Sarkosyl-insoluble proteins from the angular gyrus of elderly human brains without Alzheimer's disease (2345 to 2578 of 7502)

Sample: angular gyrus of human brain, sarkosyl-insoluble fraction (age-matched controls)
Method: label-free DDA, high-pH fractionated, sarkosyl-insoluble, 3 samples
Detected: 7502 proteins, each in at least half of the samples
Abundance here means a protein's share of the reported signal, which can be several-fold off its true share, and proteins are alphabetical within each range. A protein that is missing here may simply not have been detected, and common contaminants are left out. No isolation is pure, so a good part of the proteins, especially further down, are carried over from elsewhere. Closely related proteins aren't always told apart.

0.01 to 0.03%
symbol	description	known_location
ABCC5	ATP-binding cassette sub-family C member 5	basolateral cell membrane and Golgi
ABHD12	Lysophosphatidylserine lipase ABHD12	endoplasmic reticulum
ABI1	Abl interactor 1	cytoplasm and nucleus
ACSS2	Acetyl-coenzyme A synthetase, cytoplasmic	cytoplasm and cytosol
ACY1	Aminoacylase-1	cytoplasm
ANKRD29	Ankyrin repeat domain-containing protein 29	
APBA1	Amyloid-beta A4 precursor protein-binding family A member 1	cytoplasm and perinuclear region
ARIH2	E3 ubiquitin-protein ligase ARIH2	nucleus and cytoplasm
ARNT2	Aryl hydrocarbon receptor nuclear translocator 2	nucleus
ARPC5L	Actin-related protein 2/3 complex subunit 5-like protein	cytoplasm and cytoskeleton
ASCC3	Activating signal cointegrator 1 complex subunit 3	nucleus and cytoplasm
BCAS1	Breast carcinoma-amplified sequence 1	cytoplasm
BNIP2	BCL2/adenovirus E1B 19 kDa protein-interacting protein 2	cytoplasm and perinuclear region
CDH19	Cadherin-19	cell membrane
CHD4	Chromodomain-helicase-DNA-binding protein 4	nucleus and cytoplasm
CHUK	Inhibitor of nuclear factor kappa-B kinase subunit alpha	cytoplasm and nucleus
CISD2	CDGSH iron-sulfur domain-containing protein 2	endoplasmic reticulum and mitochondrion
COQ6	Ubiquinone biosynthesis monooxygenase COQ6, mitochondrial	mitochondrion and Golgi
CRBN	Protein cereblon	cytoplasm and nucleus
CSK	Tyrosine-protein kinase CSK	cytoplasm and cell membrane
CSNK1D	Casein kinase I isoform delta	cytoplasm and nucleus
CTH	Cystathionine gamma-lyase	cytoplasm
CTPS2	CTP synthase 2	
DAGLA	Diacylglycerol lipase-alpha	cell membrane and postsynaptic density membrane
DCAF7	DDB1- and CUL4-associated factor 7	cytoplasm and nucleus
DEPTOR	DEP domain-containing mTOR-interacting protein	lysosome
DGKD	Diacylglycerol kinase delta	membrane and clathrin-coated pit
DNAJC5	DnaJ homolog subfamily C member 5	cytoplasm and cytosol
DUT	Deoxyuridine 5'-triphosphate nucleotidohydrolase, mitochondrial	nucleus and mitochondrion
ECI2	Enoyl-CoA delta isomerase 2	mitochondrion and peroxisome
EIF3I	Eukaryotic translation initiation factor 3 subunit I	cytoplasm
ELMO2	Engulfment and cell motility protein 2	cytoplasm and cytosol
EMD	Emerin	nucleus
EML3	Echinoderm microtubule-associated protein-like 3	cytoplasm and cytoskeleton
ENOPH1	Enolase-phosphatase E1	cytoplasm and nucleus
EPDR1	Mammalian ependymin-related protein 1	lysosome and secreted
ERAP1	Endoplasmic reticulum aminopeptidase 1	endoplasmic reticulum
ERMN	Ermin	cytoplasm and cytoskeleton
EXOC8	Exocyst complex component 8	cytoplasm and perinuclear region
F13A1	Coagulation factor XIII A chain	cytoplasm and secreted
FAM199X	Protein FAM199X	
FXYD7	FXYD domain-containing ion transport regulator 7	cell membrane
GBA2	Non-lysosomal glucosylceramidase	endoplasmic reticulum and Golgi
GDAP1	Ganglioside-induced differentiation-associated protein 1	mitochondrion and cytoplasm
GDAP1L1	Ganglioside-induced differentiation-associated protein 1-like 1	
GIT2	ARF GTPase-activating protein GIT2	
GLOD4	Glyoxalase domain-containing protein 4	mitochondrion
GNB1L	Guanine nucleotide-binding protein subunit beta-like protein 1	cytoplasm and nucleus
GNE	Bifunctional UDP-N-acetylglucosamine 2-epimerase/N-acetylmannosamine kinase	cytoplasm and cytosol
GPD1	Glycerol-3-phosphate dehydrogenase [NAD(+)], cytoplasmic	cytoplasm
GRIK3	Glutamate receptor ionotropic, kainate 3	cell membrane and postsynaptic cell membrane
H2AC20	Histone H2A type 2-C	nucleus and chromosome
H2BC11	Histone H2B type 1-J	nucleus and chromosome
HNRNPF	Heterogeneous nuclear ribonucleoprotein F	nucleus and nucleoplasm
HSPA12B	Heat shock 70 kDa protein 12B	
ITIH5	Inter-alpha-trypsin inhibitor heavy chain H5	secreted
KATNB1	Katanin p80 WD40 repeat-containing subunit B1	cytoplasm and cytoskeleton
KTN1	Kinectin	endoplasmic reticulum
LARP6	La-related protein 6	cytoplasm and nucleus
LRP4	Low-density lipoprotein receptor-related protein 4	cell membrane
LRRC59	Leucine-rich repeat-containing protein 59	microsome membrane and endoplasmic reticulum
LRRC8B	Volume-regulated anion channel subunit LRRC8B	cell membrane and endoplasmic reticulum
LSS	Lanosterol synthase	endoplasmic reticulum
LUZP1	Leucine zipper protein 1	cytoplasm and cytoskeleton
MACROD1	ADP-ribose glycohydrolase MACROD1	nucleus
MAGI3	Membrane-associated guanylate kinase, WW and PDZ domain-containing protein 3	cell membrane and cell junction
MAP4K2	Mitogen-activated protein kinase kinase kinase kinase 2	cytoplasm and basolateral cell membrane
MLEC	Malectin	endoplasmic reticulum
MON1A	Vacuolar fusion protein MON1 homolog A	
MPC2	Mitochondrial pyruvate carrier 2	mitochondrion
MRI1	Methylthioribose-1-phosphate isomerase	nucleus and cytoplasm
MRPL45	Large ribosomal subunit protein mL45	mitochondrion
MTARC2	Mitochondrial amidoxime reducing component 2	mitochondrion and peroxisome
MTR	Methionine synthase	cytoplasm
NACA	Nascent polypeptide-associated complex subunit alpha, muscle-specific form	cytoplasm and nucleus
NAXE	NAD(P)H-hydrate epimerase	mitochondrion and secreted
NECAB2	N-terminal EF-hand calcium-binding protein 2	cytoplasm and cell projection
NEK7	Serine/threonine-protein kinase Nek7	nucleus and cytoplasm
NME1	Nucleoside diphosphate kinase A	cytoplasm and nucleus
NOP58	Nucleolar protein 58	nucleus and nucleolus
PAFAH1B2	Platelet-activating factor acetylhydrolase IB subunit alpha2	cytoplasm
PAM	Peptidyl-glycine alpha-amidating monooxygenase	cytoplasmic vesicle and secretory vesicle membrane
PDE1C	Dual specificity calcium/calmodulin-dependent 3',5'-cyclic nucleotide phosphodiesterase 1C	lysosome
PDK1	[Pyruvate dehydrogenase (acetyl-transferring)] kinase isozyme 1, mitochondrial	mitochondrion
PDXP	Chronophin	cytoplasm and cytosol
PIK3C3	Phosphatidylinositol 3-kinase catalytic subunit type 3	midbody and late endosome
PLD1	Phospholipase D1	cytoplasm and perinuclear region
PPP1CA	Serine/threonine-protein phosphatase PP1-alpha catalytic subunit	cytoplasm and nucleus
PPP1R3F	Protein phosphatase 1 regulatory subunit 3F	membrane
PPP2R2C	Serine/threonine-protein phosphatase 2A 55 kDa regulatory subunit B gamma isoform	
PRKAR1A	cAMP-dependent protein kinase type I-alpha regulatory subunit	cell membrane
PSD2	PH and SEC7 domain-containing protein 2	cell membrane and cell projection
PSIP1	PC4 and SFRS1-interacting protein	nucleus
PSMF1	Proteasome inhibitor PI31 subunit	cytoplasm and endoplasmic reticulum
PWWP2B	PWWP domain-containing protein 2B	
RAB4B	Ras-related protein Rab-4B	cell membrane and early endosome membrane
RAB5A	Ras-related protein Rab-5A	cell membrane and early endosome membrane
RAB5B	Ras-related protein Rab-5B	cell membrane and early endosome membrane
RABL6	Rab-like protein 6	cytoplasm and nucleus
RBM22	Pre-mRNA-splicing factor RBM22	nucleus and cytoplasm
RECQL	ATP-dependent DNA helicase Q1	nucleus
RGS12	Regulator of G-protein signaling 12	nucleus and cytoplasm
RGS7BP	Regulator of G-protein signaling 7-binding protein	nucleus and cytoplasm
RO60	RNA-binding protein RO60	cytoplasm
RPL32	Large ribosomal subunit protein eL32	cytoplasm
RPL35A	Large ribosomal subunit protein eL33	cytoplasm
SCYL1	N-terminal kinase-like protein	cytoplasm and cytoskeleton
SEMA7A	Semaphorin-7A	cell membrane
SHMT1	Serine hydroxymethyltransferase, cytosolic	cytoplasm
SLC20A2	Sodium-dependent phosphate transporter 2	cell membrane and apical cell membrane
SMPD1	Sphingomyelin phosphodiesterase	lysosome and lipid droplet
SNAP47	Synaptosomal-associated protein 47	endomembrane system and cytoplasm
SNTB1	Beta-1-syntrophin	cell membrane and sarcolemma
SPON1	Spondin-1	secreted and extracellular space
STAM	Signal transducing adapter molecule 1	cytoplasm and early endosome membrane
STAMBPL1	AMSH-like protease	
STK11IP	Serine/threonine-protein kinase 11-interacting protein	cytoplasm
STRIP1	Striatin-interacting protein 1	cytoplasm
STRN3	Striatin-3	cytoplasm and membrane
SUN1	SUN domain-containing protein 1	nucleus
SYT16	Synaptotagmin-16	
TBR1	T-box brain protein 1	nucleus
TFAM	Transcription factor A, mitochondrial	mitochondrion
THBS1	Thrombospondin-1	secreted and cell surface
THOP1	Thimet oligopeptidase	cytoplasm
TIMM29	Mitochondrial import inner membrane translocase subunit Tim29	mitochondrion
TIPRL	TIP41-like protein	cytoplasm
TMEM132B	Transmembrane protein 132B	membrane
TMOD3	Tropomodulin-3	cytoplasm and cytoskeleton
TNKS1BP1	182 kDa tankyrase-1-binding protein	nucleus and cytoplasm
TPP1	Tripeptidyl-peptidase 1	lysosome and melanosome
TRIM46	Tripartite motif-containing protein 46	cell projection and axon
TSC1	Hamartin	lysosome and cytoplasm
TUBAL3	Tubulin alpha chain-like 3	cytoplasm and cytoskeleton
TWF2	Twinfilin-2	cytoplasm and cytoskeleton
UQCRFS1	Cytochrome b-c1 complex subunit Rieske, mitochondrial	mitochondrion
USP19	Ubiquitin carboxyl-terminal hydrolase 19	endoplasmic reticulum
VPS16	Vacuolar protein sorting-associated protein 16 homolog	late endosome membrane and lysosome
VPS33A	Vacuolar protein sorting-associated protein 33A	cytoplasmic vesicle and late endosome membrane
VPS41	Vacuolar protein sorting-associated protein 41 homolog	endosome membrane and late endosome membrane
VPS53	Vacuolar protein sorting-associated protein 53 homolog	Golgi and endosome membrane
YARS2	Tyrosine--tRNA ligase, mitochondrial	mitochondrion

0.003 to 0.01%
gene	protein_name	known_location
ABCB1	ATP-dependent translocase ABCB1	cell membrane and apical cell membrane
ABHD17B	Alpha/beta hydrolase domain-containing protein 17B	cell membrane and recycling endosome membrane
ACOT13	Acyl-coenzyme A thioesterase 13	cytoplasm and cytosol
ACP1	Low molecular weight phosphotyrosine protein phosphatase	cytoplasm
ADCY5	Adenylate cyclase type 5	cell membrane and cell projection
ANKRD33B	Ankyrin repeat domain-containing protein 33B	
ANXA4	Annexin A4	zymogen granule membrane
ARHGAP33	Rho GTPase-activating protein 33	
ARL6IP1	ADP-ribosylation factor-like protein 6-interacting protein 1	endomembrane system and endoplasmic reticulum
ARPC5	Actin-related protein 2/3 complex subunit 5	cytoplasm and cytoskeleton
ARSA	Arylsulfatase A	endoplasmic reticulum and lysosome
BLVRB	Flavin reductase (NADPH)	cytoplasm
CDC5L	Cell division cycle 5-like protein	nucleus and cytoplasm
CHID1	Chitinase domain-containing protein 1	secreted and lysosome
CNNM2	Metal transporter CNNM2	cell membrane
CRTC1	CREB-regulated transcription coactivator 1	cytoplasm and nucleus
CRYBG2	Beta/gamma crystallin domain-containing protein 2	
CUL5	Cullin-5	nucleus
DDHD2	Triacylglycerol hydrolase DDHD2	cytoplasm and cytosol
DDOST	Dolichyl-diphosphooligosaccharide--protein glycosyltransferase 48 kDa subunit	endoplasmic reticulum
DDX21	Nucleolar RNA helicase 2	nucleus and nucleolus
DOCK1	Dedicator of cytokinesis protein 1	cytoplasm and membrane
DOCK5	Dedicator of cytokinesis protein 5	cytoplasm and cell membrane
EEF1B2	Elongation factor 1-beta	
EIF3L	Eukaryotic translation initiation factor 3 subunit L	cytoplasm
EIPR1	EARP and GARP complex-interacting protein 1	Golgi
ELAVL3	ELAV-like protein 3	
EML1	Echinoderm microtubule-associated protein-like 1	cytoplasm and perinuclear region
EPB41L5	Band 4.1-like protein 5	cytoplasm and cell junction
FARP2	FERM, ARHGEF and pleckstrin domain-containing protein 2	
GFUS	GDP-L-fucose synthase	
GMFB	Glia maturation factor beta	
GMPR2	GMP reductase 2	
GMPS	GMP synthase [glutamine-hydrolyzing]	cytoplasm and cytosol
GRM7	Metabotropic glutamate receptor 7	cell membrane
HCN1	Potassium/sodium hyperpolarization-activated cyclic nucleotide-gated channel 1	cell membrane
HDAC11	Histone deacetylase 11	nucleus
HDAC4	Histone deacetylase 4	nucleus and cytoplasm
HINT1	Adenosine 5'-monophosphoramidase HINT1	cytoplasm and nucleus
HPX	Hemopexin	secreted
IGHV3-11	Immunoglobulin heavy variable 3-11	secreted and cell membrane
ILK	Scaffold protein ILK	cell junction and focal adhesion
INPP5F	Phosphatidylinositide phosphatase SAC2	membrane and clathrin-coated pit
ITFG1	T-cell immunomodulatory protein	secreted and membrane
KIF3B	Kinesin-like protein KIF3B	cytoplasm and cytoskeleton
KIFBP	KIF-binding protein	cytoplasm and cytoskeleton
LEMD3	Inner nuclear membrane protein Man1	nucleus
LGI4	Leucine-rich repeat LGI family member 4	secreted
LNPEP	Leucyl-cystinyl aminopeptidase	cell membrane and secreted
LNPK	Endoplasmic reticulum junction formation protein lunapark	endoplasmic reticulum
LPCAT1	Lysophosphatidylcholine acyltransferase 1	endoplasmic reticulum and Golgi
MAN2A2	Alpha-mannosidase 2x	Golgi
MAP2K5	Dual specificity mitogen-activated protein kinase kinase 5	
MTMR2	Phosphatidylinositol-3,5-bisphosphate 3-phosphatase MTMR2	cytoplasm and early endosome membrane
NOX1	NADPH oxidase 1	cell projection and invadopodium membrane
OSBPL11	Oxysterol-binding protein-related protein 11	late endosome membrane and Golgi
OSBPL1A	Oxysterol-binding protein-related protein 1	late endosome
PALS1	Protein PALS1	Golgi and cell membrane
PBXIP1	Pre-B-cell leukemia transcription factor-interacting protein 1	cytoplasm and cytoskeleton
PCDH10	Protocadherin-10	cell membrane
PCYT1B	Choline-phosphate cytidylyltransferase B	cytoplasm and endoplasmic reticulum
PIK3C2G	Phosphatidylinositol 3-kinase C2 domain-containing subunit gamma	membrane
PLRG1	Pleiotropic regulator 1	nucleus
PPID	Peptidyl-prolyl cis-trans isomerase D	cytoplasm and nucleus
PREB	Guanine nucleotide-exchange factor SEC12	endoplasmic reticulum and nucleus
PRR18	Proline-rich protein 18	
PSMD4	26S proteasome non-ATPase regulatory subunit 4	
PSMD7	26S proteasome non-ATPase regulatory subunit 7	
PTPN13	Tyrosine-protein phosphatase non-receptor type 13	cytoplasm and cytoskeleton
RAB30	Ras-related protein Rab-30	membrane and Golgi
RANGAP1	Ran GTPase-activating protein 1	cytoplasm and nucleus
RBFOX1	RNA binding protein fox-1 homolog 1	nucleus and cytoplasm
RMDN3	Regulator of microtubule dynamics protein 3	mitochondrion and cytoplasm
RNF123	E3 ubiquitin-protein ligase RNF123	cytoplasm
RP2	Protein XRP2	cell membrane and cell projection
RPS20	Small ribosomal subunit protein uS10	cytoplasm
RPS6KC1	Ribosomal protein S6 kinase delta-1	cytoplasm and membrane
RTN4RL2	Reticulon-4 receptor-like 2	cell membrane and membrane raft
RUFY1	RUN and FYVE domain-containing protein 1	early endosome membrane
SNRPD3	Small nuclear ribonucleoprotein Sm D3	cytoplasm and cytosol
SPATA2	Spermatogenesis-associated protein 2	cytoplasm and nucleus
SRP14	Signal recognition particle 14 kDa protein	cytoplasm
SRSF7	Serine/arginine-rich splicing factor 7	nucleus and cytoplasm
TDP2	Tyrosyl-DNA phosphodiesterase 2	nucleus and pml body
TESK2	Dual specificity testis-specific protein kinase 2	nucleus
TMEM135	Transmembrane protein 135	mitochondrion and peroxisome
TMX4	Thioredoxin-related transmembrane protein 4	nucleus and endoplasmic reticulum
TRIP12	E3 ubiquitin-protein ligase TRIP12	nucleus and nucleoplasm
UBE2M	NEDD8-conjugating enzyme Ubc12	
UNC13C	Protein unc-13 homolog C	cytoplasm and membrane
UPF2	Regulator of nonsense transcripts 2	cytoplasm and perinuclear region
VPS4B	Vacuolar protein sorting-associated protein 4B	late endosome membrane